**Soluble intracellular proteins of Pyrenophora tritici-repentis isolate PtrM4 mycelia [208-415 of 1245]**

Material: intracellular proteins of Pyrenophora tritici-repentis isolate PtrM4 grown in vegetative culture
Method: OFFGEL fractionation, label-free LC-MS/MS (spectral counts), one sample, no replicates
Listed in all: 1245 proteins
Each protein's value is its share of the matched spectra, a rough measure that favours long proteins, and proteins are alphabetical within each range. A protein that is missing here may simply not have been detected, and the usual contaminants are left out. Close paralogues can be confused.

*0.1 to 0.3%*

| gene or accession | name |
| --- | --- |
| PTRT_00535 | Pyrenophora tritici-repentis GTP-dependent nucleic acid-binding protein engD (394 aa) |
| PTRT_00647 | Pyrenophora tritici-repentis peptidase (895 aa) |
| PTRT_00824 | Pyrenophora tritici-repentis ubiquitin-conjugating enzyme E2 variant 2 (140 aa) |
| PTRT_00859 | Pyrenophora tritici-repentis cell wall biogenesis protein phosphatase Ssd1 (1362 aa) |
| PTRT_01000 | Pyrenophora tritici-repentis 40S ribosomal protein S3aE-A (256 aa) |
| PTRT_01144 | Pyrenophora tritici-repentis glycyl-tRNA synthetase (658 aa) |
| PTRT_01211 | Pyrenophora tritici-repentis phosphoribosylamine-glycine ligase (432 aa) |
| PTRT_01223 | Pyrenophora tritici-repentis cofilin (152 aa) |
| PTRT_01257 | Pyrenophora tritici-repentis succinyl-CoA ligase subunit alpha (329 aa) |
| PTRT_01489 | Pyrenophora tritici-repentis mannose-1-phosphate guanyltransferase (337 aa) |
| PTRT_01819 | Pyrenophora tritici-repentis subtilase-type proteinase psp3 precursor (506 aa) |
| PTRT_02411 | Pyrenophora tritici-repentis Aha1domain family protein (331 aa) |
| PTRT_02505 | Pyrenophora tritici-repentis conserved hypothetical protein (808 aa) |
| PTRT_04735 | Pyrenophora tritici-repentis GTP-binding nuclear protein GSP1/Ran (215 aa) |
| PTRT_05047 | Pyrenophora tritici-repentis saccharopine dehydrogenase (388 aa) |
| PTRT_05447 | Pyrenophora tritici-repentis inositol-3-phosphate synthase (537 aa) |
| PTRT_05885 | Pyrenophora tritici-repentis conserved hypothetical protein (131 aa) |
| PTRT_06094 | Pyrenophora tritici-repentis vacuolar ATP synthase subunit B (511 aa) |
| PTRT_06364 | Pyrenophora tritici-repentis sucrose-6-phosphate hydrolase (639 aa) |
| PTRT_06836 | Pyrenophora tritici-repentis amidase family protein (679 aa) |
| PTRT_06890 | Pyrenophora tritici-repentis hypothetical protein (215 aa) |
| PTRT_07112 | Pyrenophora tritici-repentis 60S ribosomal protein L21-A (161 aa) |
| PTRT_07151 | Pyrenophora tritici-repentis eukaryotic translation initiation factor 3 110 kDa subunit (1092 aa) |
| PTRT_07159 | Pyrenophora tritici-repentis xylulose kinase (605 aa) |
| PTRT_07353 | Pyrenophora tritici-repentis chaperone protein dnaK (571 aa) |
| PTRT_07655 | Pyrenophora tritici-repentis alanyl-tRNA synthetase (967 aa) |
| PTRT_07832 | Pyrenophora tritici-repentis eukaryotic translation initiation factor 3 subunit D (576 aa) |
| PTRT_07976 | Pyrenophora tritici-repentis conserved hypothetical protein (169 aa) |
| PTRT_08111 | Pyrenophora tritici-repentis 60S ribosomal protein L3 (393 aa) |
| PTRT_08131 | Pyrenophora tritici-repentis 26S protease regulatory subunit 8 (390 aa) |
| PTRT_08192 | Pyrenophora tritici-repentis conserved hypothetical protein (954 aa) |
| PTRT_09005 | Pyrenophora tritici-repentis survival factor 1 (378 aa) |
| PTRT_09172 | Pyrenophora tritici-repentis thioredoxin (112 aa) |
| PTRT_09843 | Pyrenophora tritici-repentis glutathione peroxidase 1 (169 aa) |
| PTRT_10051 | Pyrenophora tritici-repentis anthranilate synthase component 2 (767 aa) |
| PTRT_10341 | Pyrenophora tritici-repentis conserved hypothetical protein (356 aa) |
| PTRT_10504 | Pyrenophora tritici-repentis 40S ribosomal protein S15a (131 aa) |
| PTRT_10669 | Pyrenophora tritici-repentis adenine phosphoribosyltransferase (251 aa) |
| PTRT_11008 | Pyrenophora tritici-repentis glycogen synthase (706 aa) |
| PTRT_11142 | Pyrenophora tritici-repentis cystathionine beta-synthase (521 aa) |
| PTRT_11564 | Pyrenophora tritici-repentis vacuolar protease A precursor (400 aa) |
| PTRT_11626 | Pyrenophora tritici-repentis conserved hypothetical protein (510 aa) |

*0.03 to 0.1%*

| gene or accession | protein name |
| --- | --- |
| PTRT_00021 | Pyrenophora tritici-repentis glutathione S-transferase II (255 aa) |
| PTRT_00087 | Pyrenophora tritici-repentis 40S ribosomal protein S12 (152 aa) |
| PTRT_00277 | Pyrenophora tritici-repentis Poly(rC)-binding protein 4 (365 aa) |
| PTRT_00278 | Pyrenophora tritici-repentis S-(hydroxymethyl)glutathione dehydrogenase (358 aa) |
| PTRT_00528 | Pyrenophora tritici-repentis conserved hypothetical protein (136 aa) |
| PTRT_00754 | Pyrenophora tritici-repentis eukaryotic translation initiation factor 3 subunit 3 (367 aa) |
| PTRT_00888 | Pyrenophora tritici-repentis threonine synthase (547 aa) |
| PTRT_00987 | Pyrenophora tritici-repentis 60S ribosomal protein L25 (154 aa) |
| PTRT_01004 | Pyrenophora tritici-repentis nucleosome assembly protein (401 aa) |
| PTRT_01159 | Pyrenophora tritici-repentis endothelin-converting enzyme 1 (754 aa) |
| PTRT_01254 | Pyrenophora tritici-repentis ATP-binding cassette sub-family F member 3 (621 aa) |
| PTRT_01350 | Pyrenophora tritici-repentis proteasome subunit alpha type-6 (255 aa) |
| PTRT_01478 | Pyrenophora tritici-repentis mannose-1-phosphate guanyltransferase 2 (426 aa) |
| PTRT_01634 | Pyrenophora tritici-repentis oxalate decarboxylase oxdD (363 aa) |
| PTRT_01677 | Pyrenophora tritici-repentis FAD dependent oxidoreductase (549 aa) |
| PTRT_01685 | Pyrenophora tritici-repentis conserved hypothetical protein (361 aa) |
| PTRT_01763 | Pyrenophora tritici-repentis dihydrolipoyl dehydrogenase, mitochondrial precursor (508 aa) |
| PTRT_01864 | Pyrenophora tritici-repentis 60S ribosomal protein L30 (111 aa) |
| PTRT_01879 | Pyrenophora tritici-repentis woronin body major protein (641 aa) |
| PTRT_01892 | Pyrenophora tritici-repentis 60S ribosomal protein L27-B (136 aa) |
| PTRT_01936 | Pyrenophora tritici-repentis conserved hypothetical protein (602 aa) |
| PTRT_02061 | Pyrenophora tritici-repentis copper methylamine oxidase precursor (1054 aa) |
| PTRT_02074 | Pyrenophora tritici-repentis allantoicase (345 aa) |
| PTRT_02113 | Pyrenophora tritici-repentis conserved hypothetical protein (153 aa) |
| PTRT_02251 | Pyrenophora tritici-repentis vesicle-fusing ATPase (825 aa) |
| PTRT_02254 | Pyrenophora tritici-repentis 60S ribosomal protein L19 (1224 aa) |
| PTRT_02267 | Pyrenophora tritici-repentis 60S ribosomal protein L27a (149 aa) |
| PTRT_02286 | Pyrenophora tritici-repentis imidazole glycerol phosphate synthase hisHF (410 aa) |
| PTRT_02326 | Pyrenophora tritici-repentis 40S ribosomal protein SA (301 aa) |
| PTRT_02385 | Pyrenophora tritici-repentis conserved hypothetical protein (2206 aa) |
| PTRT_02397 | Pyrenophora tritici-repentis 3'-phosphoadenosine 5'-phosphatase isoform A (323 aa) |
| PTRT_02504 | Pyrenophora tritici-repentis cAMP-dependent protein kinase regulatory subunit (465 aa) |
| PTRT_02646 | Pyrenophora tritici-repentis 60S ribosomal protein L8-B (263 aa) |
| PTRT_02686 | Pyrenophora tritici-repentis eukaryotic translation initiation factor 3 subunit I (337 aa) |
| PTRT_02689 | Pyrenophora tritici-repentis C-1-tetrahydrofolate synthase (664 aa) |
| PTRT_02716 | Pyrenophora tritici-repentis 26S protease regulatory subunit S10B (394 aa) |
| PTRT_02777 | Pyrenophora tritici-repentis T-complex protein 1 subunit beta (529 aa) |
| PTRT_02790 | Pyrenophora tritici-repentis proteasome subunit beta type-1 precursor (265 aa) |
| PTRT_02815 | Pyrenophora tritici-repentis phosphomannomutase 2 (268 aa) |
| PTRT_02836 | Pyrenophora tritici-repentis 14-3-3 protein epsilon (271 aa) |
| PTRT_02840 | Pyrenophora tritici-repentis isocitrate dehydrogenase subunit 1, mitochondrial precursor (385 aa) |
| PTRT_02842 | Pyrenophora tritici-repentis hypothetical protein (167 aa) |
| PTRT_02866 | Pyrenophora tritici-repentis conserved hypothetical protein (113 aa) |
| PTRT_02898 | Pyrenophora tritici-repentis methylthioribose-1-phosphate isomerase (393 aa) |
| PTRT_02904 | Pyrenophora tritici-repentis proteasome subunit beta type-9 precursor (225 aa) |
| PTRT_02912 | Pyrenophora tritici-repentis glycogen debranching enzyme (1568 aa) |
| PTRT_02930 | Pyrenophora tritici-repentis oxidoreductase domain containing protein (401 aa) |
| PTRT_02996 | Pyrenophora tritici-repentis ornithine aminotransferase (481 aa) |
| PTRT_03015 | Pyrenophora tritici-repentis acetylornithine aminotransferase (473 aa) |
| PTRT_03029 | Pyrenophora tritici-repentis 40S ribosomal protein S17 (148 aa) |
| PTRT_03260 | Pyrenophora tritici-repentis hypothetical protein (197 aa) |
| PTRT_03359 | Pyrenophora tritici-repentis conserved hypothetical protein (714 aa) |
| PTRT_03373 | Pyrenophora tritici-repentis adenylosuccinate synthetase (423 aa) |
| PTRT_03556 | Pyrenophora tritici-repentis 40S ribosomal protein S7 (210 aa) |
| PTRT_03609 | Pyrenophora tritici-repentis aldehyde dehydrogenase (1118 aa) |
| PTRT_03673 | Pyrenophora tritici-repentis conserved hypothetical protein (457 aa) |
| PTRT_03695 | Pyrenophora tritici-repentis coproporphyrinogen III oxidase (428 aa) |
| PTRT_03863 | Pyrenophora tritici-repentis dienelactone hydrolase family protein (244 aa) |
| PTRT_03897 | Pyrenophora tritici-repentis eukaryotic translation initiation factor 3 subunit F (346 aa) |
| PTRT_03959 | Pyrenophora tritici-repentis reptin (470 aa) |
| PTRT_03989 | Pyrenophora tritici-repentis adenylate kinase isoenzyme 2, mitochondrial (267 aa) |
| PTRT_04132 | Pyrenophora tritici-repentis purine catabolism protein pucG (459 aa) |
| PTRT_04140 | Pyrenophora tritici-repentis merozoite capping protein-1 (254 aa) |
| PTRT_04220 | Pyrenophora tritici-repentis 60S ribosomal protein L31 (130 aa) |
| PTRT_04229 | Pyrenophora tritici-repentis septin-7 (341 aa) |
| PTRT_04248 | Pyrenophora tritici-repentis isoamyl alcohol oxidase (453 aa) |
| PTRT_04249 | Pyrenophora tritici-repentis oxidoreductase domain containing protein (408 aa) |
| PTRT_04271 | Pyrenophora tritici-repentis 3-oxoacyl-(acyl-carrier-protein) reductase 1 (302 aa) |
| PTRT_04392 | Pyrenophora tritici-repentis 2-succinylbenzoate-CoA ligase (515 aa) |
| PTRT_04396 | Pyrenophora tritici-repentis GPI-anchored cell wall organization protein Ecm33 (393 aa) |
| PTRT_04420 | Pyrenophora tritici-repentis conserved hypothetical protein (1614 aa) |
| PTRT_04530 | Pyrenophora tritici-repentis conserved hypothetical protein (489 aa) |
| PTRT_04632 | Pyrenophora tritici-repentis conserved hypothetical protein (405 aa) |
| PTRT_04636 | Pyrenophora tritici-repentis NADH-cytochrome b5 reductase 3 (341 aa) |
| PTRT_04670 | Pyrenophora tritici-repentis alpha-glucosidase precursor (1055 aa) |
| PTRT_04739 | Pyrenophora tritici-repentis conserved hypothetical protein (688 aa) |
| PTRT_04812 | Pyrenophora tritici-repentis 60S ribosomal protein L18ae (175 aa) |
| PTRT_04916 | Pyrenophora tritici-repentis acetolactate synthase (596 aa) |
| PTRT_04937 | Pyrenophora tritici-repentis heat shock protein Hsp88 (724 aa) |
| PTRT_05088 | Pyrenophora tritici-repentis adenylyl cyclase-associated protein (523 aa) |
| PTRT_05110 | Pyrenophora tritici-repentis electron transfer flavoprotein subunit alpha, mitochondrial precursor (338 aa) |
| PTRT_05205 | Pyrenophora tritici-repentis glycogen phosphorylase 1 (886 aa) |
| PTRT_05252 | Pyrenophora tritici-repentis acetyl-CoA hydrolase (506 aa) |
| PTRT_05323 | Pyrenophora tritici-repentis ubiquitin carboxyl-terminal hydrolase 14 (586 aa) |
| PTRT_05335 | Pyrenophora tritici-repentis acetyl-coenzyme A synthetase (669 aa) |
| PTRT_05404 | Pyrenophora tritici-repentis glucokinase GLK1 (633 aa) |
| PTRT_05583 | Pyrenophora tritici-repentis conserved hypothetical protein (151 aa) |
| PTRT_05614 | Pyrenophora tritici-repentis cytochrome c (109 aa) |
| PTRT_05719 | Pyrenophora tritici-repentis proteasome subunit alpha type-2 (280 aa) |
| PTRT_05726 | Pyrenophora tritici-repentis kynurenine-oxoglutarate transaminase 1, mitochondrial precursor (430 aa) |
| PTRT_05911 | Pyrenophora tritici-repentis hydroxyacylglutathione hydrolase (298 aa) |
| PTRT_06096 | Pyrenophora tritici-repentis leucyl-tRNA synthetase (1163 aa) |
| PTRT_06133 | Pyrenophora tritici-repentis 60S ribosomal protein L22 (127 aa) |
| PTRT_06195 | Pyrenophora tritici-repentis 40S ribosomal protein S8-B (203 aa) |
| PTRT_06419 | Pyrenophora tritici-repentis 40S ribosomal protein S20 (117 aa) |
| PTRT_06600 | Pyrenophora tritici-repentis NADPH dehydrogenase (435 aa) |
| PTRT_06664 | Pyrenophora tritici-repentis multicopy enhancer of UAS2 (314 aa) |
| PTRT_06926 | Pyrenophora tritici-repentis FK506-binding protein 2 precursor (130 aa) |
| PTRT_07012 | Pyrenophora tritici-repentis 26S proteasome non-ATPase regulatory subunit 12 (496 aa) |
| PTRT_07058 | Pyrenophora tritici-repentis regucalcin (330 aa) |
| PTRT_07228 | Pyrenophora tritici-repentis 40S ribosomal protein S2 (261 aa) |
| PTRT_07280 | Pyrenophora tritici-repentis pyruvate dehydrogenase protein x component (389 aa) |
| PTRT_07431 | Pyrenophora tritici-repentis 26S proteasome regulatory subunit rpn2 (1112 aa) |
| PTRT_07803 | Pyrenophora tritici-repentis chaperone protein dnaJ (427 aa) |
| PTRT_07837 | Pyrenophora tritici-repentis 40S ribosomal protein S15 (154 aa) |
| PTRT_07851 | Pyrenophora tritici-repentis protein disulfide-isomerase MPD1 precursor (500 aa) |
| PTRT_07923 | Pyrenophora tritici-repentis 26S proteasome non-ATPase regulatory subunit 4 (300 aa) |
| PTRT_08065 | Pyrenophora tritici-repentis deoxyuridine 5'-triphosphate nucleotidohydrolase (178 aa) |
| PTRT_08190 | Pyrenophora tritici-repentis aldehyde reductase 1 (330 aa) |
| PTRT_08201 | Pyrenophora tritici-repentis conserved hypothetical protein (131 aa) |
| PTRT_08214 | Pyrenophora tritici-repentis phospho-2-dehydro-3-deoxyheptonate aldolase (374 aa) |
| PTRT_08231 | Pyrenophora tritici-repentis 40S ribosomal protein S14 (149 aa) |
| PTRT_08272 | Pyrenophora tritici-repentis eukaryotic translation initiation factor 3 subunit C (859 aa) |
| PTRT_08413 | Pyrenophora tritici-repentis FAD dependent oxidoreductase (433 aa) |
| PTRT_08424 | Pyrenophora tritici-repentis ubiquitin-conjugating enzyme E2-16 kDa (154 aa) |
| PTRT_08426 | Pyrenophora tritici-repentis hypoxanthine guanine phosphoribosyltransferase (207 aa) |
| PTRT_08457 | Pyrenophora tritici-repentis conserved hypothetical protein (1001 aa) |
| PTRT_08491 | Pyrenophora tritici-repentis conserved hypothetical protein (451 aa) |
| PTRT_08513 | Pyrenophora tritici-repentis 5-methyltetrahydropteroyltriglutamate-homocysteine methyltransferase (406 aa) |
| PTRT_08523 | Pyrenophora tritici-repentis eukaryotic initiation factor 4F subunit p130 (1159 aa) |
| PTRT_08579 | Pyrenophora tritici-repentis bifunctional aspartokinase/homoserine dehydrogenase 1 (372 aa) |
| PTRT_08590 | Pyrenophora tritici-repentis ATP-dependent RNA helicase dbp2 (574 aa) |
| PTRT_08699 | Pyrenophora tritici-repentis alpha-glucosidase (580 aa) |
| PTRT_08717 | Pyrenophora tritici-repentis proteasome subunit alpha type-3 (291 aa) |
| PTRT_08759 | Pyrenophora tritici-repentis conserved hypothetical protein (550 aa) |
| PTRT_08860 | Pyrenophora tritici-repentis FAD binding domain containing protein (496 aa) |
| PTRT_08869 | Pyrenophora tritici-repentis Rho GDP-dissociation inhibitor 2 (197 aa) |
| PTRT_08883 | Pyrenophora tritici-repentis 60S ribosomal protein L6-B (206 aa) |
| PTRT_08934 | Pyrenophora tritici-repentis conserved hypothetical protein (180 aa) |
| PTRT_08972 | Pyrenophora tritici-repentis pyridoxamine 5'-phosphate oxidase (244 aa) |
| PTRT_09288 | Pyrenophora tritici-repentis twinfilin-1 (330 aa) |
| PTRT_09344 | Pyrenophora tritici-repentis predicted protein (912 aa) |
| PTRT_09507 | Pyrenophora tritici-repentis monoxygenase (432 aa) |
| PTRT_09716 | Pyrenophora tritici-repentis pyrroline-5-carboxylate reductase (318 aa) |
| PTRT_09987 | Pyrenophora tritici-repentis conserved hypothetical protein (215 aa) |
| PTRT_10056 | Pyrenophora tritici-repentis conserved hypothetical protein (186 aa) |
| PTRT_10065 | Pyrenophora tritici-repentis nucleolysin TIA-1 isoform p40 (471 aa) |
| PTRT_10114 | Pyrenophora tritici-repentis 60S ribosomal protein L23 (142 aa) |
| PTRT_10123 | Pyrenophora tritici-repentis heat shock protein STI1 (577 aa) |
| PTRT_10200 | Pyrenophora tritici-repentis conserved hypothetical protein (514 aa) |
| PTRT_10205 | Pyrenophora tritici-repentis 60S ribosomal protein L2 (280 aa) |
| PTRT_10253 | Pyrenophora tritici-repentis conserved hypothetical protein (153 aa) |
| PTRT_10263 | Pyrenophora tritici-repentis conserved hypothetical protein (141 aa) |
| PTRT_10267 | Pyrenophora tritici-repentis conserved hypothetical protein (341 aa) |
| PTRT_10311 | Pyrenophora tritici-repentis beta-lactamase (395 aa) |
| PTRT_10321 | Pyrenophora tritici-repentis alkaline phosphatase (599 aa) |
| PTRT_10394 | Pyrenophora tritici-repentis elongation factor 1-gamma 1 (383 aa) |
| PTRT_10458 | Pyrenophora tritici-repentis 40S ribosomal protein S18 (156 aa) |
| PTRT_10461 | Pyrenophora tritici-repentis carboxypeptidase Y precursor (542 aa) |
| PTRT_10586 | Pyrenophora tritici-repentis 40S ribosomal protein S5-B (103 aa) |
| PTRT_10619 | Pyrenophora tritici-repentis 26S proteasome regulatory subunit RPN11 (291 aa) |
| PTRT_10651 | Pyrenophora tritici-repentis hypothetical protein (257 aa) |
| PTRT_10670 | Pyrenophora tritici-repentis phosphoribosylformylglycinamidine cyclo-ligase (711 aa) |
| PTRT_10720 | Pyrenophora tritici-repentis 40S ribosomal protein S19-B (139 aa) |
| PTRT_10789 | Pyrenophora tritici-repentis heat-stable 19 kDa antigen precursor (137 aa) |
| PTRT_10839 | Pyrenophora tritici-repentis nucleoside diphosphate kinase (197 aa) |
| PTRT_10879 | Pyrenophora tritici-repentis dynamin-2 (695 aa) |
| PTRT_10925 | Pyrenophora tritici-repentis invertase precursor (582 aa) |
| PTRT_11101 | Pyrenophora tritici-repentis leukotriene A-4 hydrolase hydrolase (646 aa) |
| PTRT_11204 | Pyrenophora tritici-repentis 40S ribosomal protein S11 (160 aa) |
| PTRT_11278 | Pyrenophora tritici-repentis translation initiation factor eIF3g (284 aa) |
| PTRT_11386 | Pyrenophora tritici-repentis homogentisate 1,2-dioxygenase (484 aa) |
| PTRT_11488 | Pyrenophora tritici-repentis ubiquitin (155 aa) |
| PTRT_11661 | Pyrenophora tritici-repentis conserved hypothetical protein (177 aa) |
| PTRT_11713 | Pyrenophora tritici-repentis conserved hypothetical protein (339 aa) |
| PTRT_11869 | Pyrenophora tritici-repentis conserved hypothetical protein (320 aa) |